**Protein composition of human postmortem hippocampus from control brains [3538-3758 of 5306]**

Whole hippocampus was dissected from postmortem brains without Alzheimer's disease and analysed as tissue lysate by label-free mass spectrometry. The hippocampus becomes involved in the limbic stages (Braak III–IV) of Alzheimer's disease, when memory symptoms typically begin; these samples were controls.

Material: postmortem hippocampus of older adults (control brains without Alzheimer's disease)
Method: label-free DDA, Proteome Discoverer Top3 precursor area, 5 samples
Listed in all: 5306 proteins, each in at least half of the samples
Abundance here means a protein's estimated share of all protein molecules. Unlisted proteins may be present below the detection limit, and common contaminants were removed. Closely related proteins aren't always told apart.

| Rank | Gene name | Accession | Abundance (ppm) |
| --- | --- | --- | --- |
| 3538 | PPP6R1 | Q9UPN7 | 14 |
| 3539 | SHMT1 | P34896 | 14 |
| 3540 | VPS25 | Q9BRG1 | 14 |
| 3541 | VAMP3 | Q15836 | 14 |
| 3542 | TUB | P50607 | 14 |
| 3543 | SNX14 | Q9Y5W7 | 14 |
| 3544 | SLC1A1 | P43005 | 14 |
| 3545 | LYRM1 | O43325 | 14 |
| 3546 | PLEKHO1 | Q53GL0 | 14 |
| 3547 | TOMM40L | Q969M1 | 14 |
| 3548 | CHGA | P10645 | 14 |
| 3549 | MRPL19 | P49406 | 14 |
| 3550 | CPNE5 | Q9HCH3 | 14 |
| 3551 | CSNK1A1 | P48729 | 14 |
| 3552 | OTUD7B | Q6GQQ9 | 14 |
| 3553 | CLPP | Q16740 | 14 |
| 3554 | GSTM5 | P46439 | 14 |
| 3555 | UBE3B | Q7Z3V4 | 14 |
| 3556 | MOSPD2 | Q8NHP6 | 14 |
| 3557 | PPP6C | O00743 | 14 |
| 3558 | DPM3 | Q9P2X0 | 14 |
| 3559 | TCEAL5 | Q5H9L2 | 14 |
| 3560 | BCAS3 | Q9H6U6 | 14 |
| 3561 | NDUFAF3 | Q9BU61 | 14 |
| 3562 | CORO2A | Q92828 | 13 |
| 3563 | MAP2K7 | O14733 | 13 |
| 3564 | SAMD14 | Q8IZD0 | 13 |
| 3565 | HBS1L | Q9Y450 | 13 |
| 3566 | TIMM10B | Q9Y5J6 | 13 |
| 3567 | STAT2 | P52630 | 13 |
| 3568 | TRAF3 | Q13114 | 13 |
| 3569 | AUP1 | Q9Y679 | 13 |
| 3570 | LPAR1 | Q92633 | 13 |
| 3571 | KCNJ3 | P48549 | 13 |
| 3572 | GORASP2 | Q9H8Y8 | 13 |
| 3573 | SEC63 | Q9UGP8 | 13 |
| 3574 | CRADD | P78560 | 13 |
| 3575 | MON1B | Q7L1V2 | 13 |
| 3576 | GABRA5 | P31644 | 13 |
| 3577 | ARPP21 | Q9UBL0 | 13 |
| 3578 | ARPC5 | O15511 | 13 |
| 3579 | LTF | P02788 | 13 |
| 3580 | CD14 | P08571 | 13 |
| 3581 | RNF40 | O75150 | 13 |
| 3582 | EIF4EBP2 | Q13542 | 13 |
| 3583 | IP6K1 | Q92551 | 13 |
| 3584 | UBA52 | P62987 | 13 |
| 3585 | PDE6D | O43924 | 13 |
| 3586 | DNAJB12 | Q9NXW2 | 13 |
| 3587 | PURG | Q9UJV8 | 13 |
| 3588 | VPS35L | Q7Z3J2 | 13 |
| 3589 | LYN | P07948 | 13 |
| 3590 | EIF6 | P56537 | 13 |
| 3591 | HACE1 | Q8IYU2 | 13 |
| 3592 | DHRS7B | Q6IAN0 | 13 |
| 3593 | PCSK2 | P16519 | 13 |
| 3594 | POLDIP2 | Q9Y2S7 | 13 |
| 3595 | TP53RK | Q96S44 | 13 |
| 3596 | NEK9 | Q8TD19 | 13 |
| 3597 | PPP2R2C | Q9Y2T4 | 13 |
| 3598 | STAM | Q92783 | 13 |
| 3599 | SLTM | Q9NWH9 | 13 |
| 3600 | EPHB2 | P29323 | 13 |
| 3601 | PYGL | P06737 | 13 |
| 3602 | MTMR12 | Q9C0I1 | 13 |
| 3603 | C2CD2 | Q9Y426 | 13 |
| 3604 | BCAT2 | O15382 | 13 |
| 3605 | PCDH19 | Q8TAB3 | 13 |
| 3606 | MIOS | Q9NXC5 | 13 |
| 3607 | PRRC2A | P48634 | 13 |
| 3608 | RAB11FIP2 | Q7L804 | 13 |
| 3609 | CEP97 | Q8IW35 | 13 |
| 3610 | PDZD8 | Q8NEN9 | 13 |
| 3611 | MAP4K3 | Q8IVH8 | 13 |
| 3612 | MOCS1 | Q9NZB8 | 13 |
| 3613 | WDR91 | A4D1P6 | 13 |
| 3614 | PPID | Q08752 | 13 |
| 3615 | LSM1 | O15116 | 13 |
| 3616 | ISG15 | P05161 | 13 |
| 3617 | GADD45GIP1 | Q8TAE8 | 13 |
| 3618 | MLST8 | Q9BVC4 | 13 |
| 3619 | TENM3 | Q9P273 | 13 |
| 3620 | BTBD8 | Q5XKL5 | 13 |
| 3621 | LARP6 | Q9BRS8 | 13 |
| 3622 | GOLM1 | Q8NBJ4 | 13 |
| 3623 | AMDHD2 | Q9Y303 | 13 |
| 3624 | TMEM120A | Q9BXJ8 | 13 |
| 3625 | SCRN3 | Q0VDG4 | 13 |
| 3626 | HYPK | Q9NX55 | 13 |
| 3627 | PLGRKT | Q9HBL7 | 13 |
| 3628 | LAMA4 | Q16363 | 13 |
| 3629 | CCDC25 | Q86WR0 | 13 |
| 3630 | PORCN | Q9H237 | 13 |
| 3631 | ERGIC3 | Q9Y282 | 13 |
| 3632 | AASS | Q9UDR5 | 13 |
| 3633 | FAM120C | Q9NX05 | 12 |
| 3634 | SGPP1 | Q9BX95 | 12 |
| 3635 | LMCD1 | Q9NZU5 | 12 |
| 3636 | ARSB | P15848 | 12 |
| 3637 | FCGR1A | P12314 | 12 |
| 3638 | MRPL43 | Q8N983 | 12 |
| 3639 | PTER | Q96BW5 | 12 |
| 3640 | PALLD | Q8WX93 | 12 |
| 3641 | SRP72 | O76094 | 12 |
| 3642 | SMARCA2 | P51531 | 12 |
| 3643 | SH3PXD2A | Q5TCZ1 | 12 |
| 3644 | JAKMIP2 | Q96AA8 | 12 |
| 3645 | STAU1 | O95793 | 12 |
| 3646 | FBLN1 | P23142 | 12 |
| 3647 | TMED8 | Q6PL24 | 12 |
| 3648 | PBLD | P30039 | 12 |
| 3649 | MRPS23 | Q9Y3D9 | 12 |
| 3650 | SH3KBP1 | Q96B97 | 12 |
| 3651 | LGALS8 | O00214 | 12 |
| 3652 | RTN4IP1 | Q8WWV3 | 12 |
| 3653 | PIGS | Q96S52 | 12 |
| 3654 | CYBA | P13498 | 12 |
| 3655 | BORCS5 | Q969J3 | 12 |
| 3656 | TUBB6 | Q9BUF5 | 12 |
| 3657 | EWSR1 | Q01844 | 12 |
| 3658 | FOXRED1 | Q96CU9 | 12 |
| 3659 | MMAA | Q8IVH4 | 12 |
| 3660 | SELENOF | O60613 | 12 |
| 3661 | KCNA2 | P16389 | 12 |
| 3662 | SERAC1 | Q96JX3 | 12 |
| 3663 | ARHGEF9 | O43307 | 12 |
| 3664 | BSDC1 | Q9NW68 | 12 |
| 3665 | NUB1 | Q9Y5A7 | 12 |
| 3666 | CNNM2 | Q9H8M5 | 12 |
| 3667 | MRPS30 | Q9NP92 | 12 |
| 3668 | SLC7A8 | Q9UHI5 | 12 |
| 3669 | WDR20 | Q8TBZ3 | 12 |
| 3670 | MYL9 | P24844 | 12 |
| 3671 | ITPRID2 | P28290 | 12 |
| 3672 | BPNT2 | Q9NX62 | 12 |
| 3673 | CRELD1 | Q96HD1 | 12 |
| 3674 | H2BC12 | O60814 | 12 |
| 3675 | TUBA3D | P0DPH8 | 12 |
| 3676 | NSDHL | Q15738 | 12 |
| 3677 | COL14A1 | Q05707 | 12 |
| 3678 | TYMP | P19971 | 12 |
| 3679 | HECW1 | Q76N89 | 12 |
| 3680 | MAP7D1 | Q3KQU3 | 12 |
| 3681 | LACTB | P83111 | 12 |
| 3682 | UFSP2 | Q9NUQ7 | 12 |
| 3683 | ITGAM | P11215 | 12 |
| 3684 | RPS6KA3 | P51812 | 12 |
| 3685 | GOLGA7B | Q2TAP0 | 12 |
| 3686 | PNCK | Q6P2M8 | 12 |
| 3687 | MEF2D | Q14814 | 12 |
| 3688 | ADHFE1 | Q8IWW8 | 12 |
| 3689 | GUF1 | Q8N442 | 12 |
| 3690 | COX15 | Q7KZN9 | 12 |
| 3691 | CLSTN3 | Q9BQT9 | 12 |
| 3692 | IGHV3-74 | A0A0B4J1X5 | 12 |
| 3693 | CCAR1 | Q8IX12 | 12 |
| 3694 | NUP98 | P52948 | 12 |
| 3695 | PTPRC | P08575 | 12 |
| 3696 | UROD | P06132 | 12 |
| 3697 | BABAM2 | Q9NXR7 | 12 |
| 3698 | ASPHD2 | Q6ICH7 | 12 |
| 3699 | PML | P29590 | 12 |
| 3700 | BANF1 | O75531 | 12 |
| 3701 | MVK | Q03426 | 12 |
| 3702 | RAB37 | Q96AX2 | 12 |
| 3703 | KCNA4 | P22459 | 12 |
| 3704 | PVR | P15151 | 12 |
| 3705 | CDH10 | Q9Y6N8 | 12 |
| 3706 | PTPRT | O14522 | 12 |
| 3707 | MRPL2 | Q5T653 | 12 |
| 3708 | NYAP1 | Q6ZVC0 | 12 |
| 3709 | NDUFAF7 | Q7L592 | 12 |
| 3710 | MTMR7 | Q9Y216 | 12 |
| 3711 | NACAD | O15069 | 12 |
| 3712 | UBASH3B | Q8TF42 | 12 |
| 3713 | ETNPPL | Q8TBG4 | 11 |
| 3714 | RRS1 | Q15050 | 11 |
| 3715 | PHLDA3 | Q9Y5J5 | 11 |
| 3716 | PPA2 | Q9H2U2 | 11 |
| 3717 | ARF4 | P18085 | 11 |
| 3718 | PDCD6 | O75340 | 11 |
| 3719 | TAPT1 | Q6NXT6 | 11 |
| 3720 | ACLY | P53396 | 11 |
| 3721 | PLCB3 | Q01970 | 11 |
| 3722 | SLC39A6 | Q13433 | 11 |
| 3723 | TXLNA | P40222 | 11 |
| 3724 | MRPL11 | Q9Y3B7 | 11 |
| 3725 | OSBPL8 | Q9BZF1 | 11 |
| 3726 | LSM12 | Q3MHD2 | 11 |
| 3727 | BCAS2 | O75934 | 11 |
| 3728 | VTN | P04004 | 11 |
| 3729 | COPS7B | Q9H9Q2 | 11 |
| 3730 | SCN1B | Q07699 | 11 |
| 3731 | IGHG4 | P01861 | 11 |
| 3732 | SELENOT | P62341 | 11 |
| 3733 | IPO11 | Q9UI26 | 11 |
| 3734 | WWC1 | Q8IX03 | 11 |
| 3735 | NAA30 | Q147X3 | 11 |
| 3736 | MRPS22 | P82650 | 11 |
| 3737 | ISOC1 | Q96CN7 | 11 |
| 3738 | SEC61B | P60468 | 11 |
| 3739 | ZW10 | O43264 | 11 |
| 3740 | VPS41 | P49754 | 11 |
| 3741 | TMEM143 | Q96AN5 | 11 |
| 3742 | TOP1 | P11387 | 11 |
| 3743 | SNRPB | P14678 | 11 |
| 3744 | BTBD17 | A6NE02 | 11 |
| 3745 | SERPING1 | P05155 | 11 |
| 3746 | PLXNA2 | O75051 | 11 |
| 3747 | AACS | Q86V21 | 11 |
| 3748 | SLC15A2 | Q16348 | 11 |
| 3749 | INPP5J | Q15735 | 11 |
| 3750 | SLC25A14 | O95258 | 11 |
| 3751 | DDX23 | Q9BUQ8 | 11 |
| 3752 | LDHD | Q86WU2 | 11 |
| 3753 | PARS2 | Q7L3T8 | 11 |
| 3754 | TMPO | P42167 | 11 |
| 3755 | ACY3 | Q96HD9 | 11 |
| 3756 | SPEG | Q15772 | 11 |
| 3757 | GHDC | Q8N2G8 | 11 |
| 3758 | PPM1G | O15355 | 11 |